**reps1 – RALBP1-associated Eps domain-containing 1 in Danio rerio [Q5VSI7]**

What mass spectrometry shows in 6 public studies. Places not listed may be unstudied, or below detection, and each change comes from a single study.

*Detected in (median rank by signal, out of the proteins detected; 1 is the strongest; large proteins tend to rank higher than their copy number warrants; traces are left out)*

eye; rank 700 of 2700 (1 study)
ventricle; rank 1200 of 5000 (1 study)
atrium; rank 1300 of 5300 (1 study)
PAC2 cells; rank 3400 of 6400 (1 study)
embryo; rank 3600 of 5700 (2 studies, 2200 to 5100)
larval trunk; rank 3600 of 5700 (1 study)

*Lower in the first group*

bbs1 knockout vs wild type — whole eyes of adult zebrafish — 24x (n=4)